## PA14_04100, DUF4399 domain-containing protein in Pseudomonas aeruginosa

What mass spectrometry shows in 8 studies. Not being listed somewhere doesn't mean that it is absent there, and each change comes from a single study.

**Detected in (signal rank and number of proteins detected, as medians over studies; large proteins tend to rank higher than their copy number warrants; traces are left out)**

* pellicle biofilm — #400 of 1800 (1 study)
* cultured cells — #730 of 2400 (7 studies, 110 to 1200)

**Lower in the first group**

* Pseudomonas aeruginosa UCBPP-PA14 cells in MOPS minimal medium | nutrient-replete growth vs 48 h nitrogen starvation | 2× (n=4)
* Pseudomonas aeruginosa PA14 liquid cultures | 3 h vs 1 h of growth | 2.2× (n=4)

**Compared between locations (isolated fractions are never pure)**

* Pseudomonas aeruginosa UCBPP-PA14 cells grown in minimal medium | polyphosphate granule-enriched pellet vs whole cell lysate | quantified only in Whole lysate (n=2)